Glycolate oxidase subunit GlcD (glcD), Pseudomonas aeruginosa [Q9HTK3]

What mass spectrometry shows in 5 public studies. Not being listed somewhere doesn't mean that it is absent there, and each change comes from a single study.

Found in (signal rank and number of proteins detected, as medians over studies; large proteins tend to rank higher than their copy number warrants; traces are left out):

- cultured cells	#2200 of 3800 (4 studies, 550 to 2400)

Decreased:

- oxaborole-resistant mutant 10 vs wild type [Pseudomonas aeruginosa cultured in LB medium to early stationary phase]: 1.9x (n=4)
- oxaborole-resistant mutant 11 vs wild type [Pseudomonas aeruginosa cultured in LB medium to early stationary phase]: 2.7x (n=4)
- nutrient-replete growth vs 48 h nitrogen starvation [Pseudomonas aeruginosa UCBPP-PA14 cells in MOPS minimal medium]: 11x (n=4)